rpsB (Small ribosomal subunit protein uS2), Helicobacter pylori

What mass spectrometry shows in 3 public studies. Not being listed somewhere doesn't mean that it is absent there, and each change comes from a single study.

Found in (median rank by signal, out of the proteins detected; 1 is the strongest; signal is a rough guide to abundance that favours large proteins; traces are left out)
cultured cells  no. 140 of 1100 (3 studies, 80 to 260)

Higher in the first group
shaving supernatant of live Helicobacter pylori strain J99 cells | trypsin shaving vs no trypsin, 10 min, unfixed cells | 9x (n=4)
shaving supernatant of live Helicobacter pylori strain J99 cells | trypsin shaving vs no trypsin, 20 min, unfixed cells | 11x (n=4)
shaving supernatant of live Helicobacter pylori strain J99 cells | trypsin shaving vs no trypsin, 30 min, unfixed cells | 10x (n=4)
shaving supernatant of live Helicobacter pylori strain J99 cells | trypsin shaving vs no trypsin, 10 min, PFA-fixed cells | 2.3x (n=4); this study has 2 more such comparisons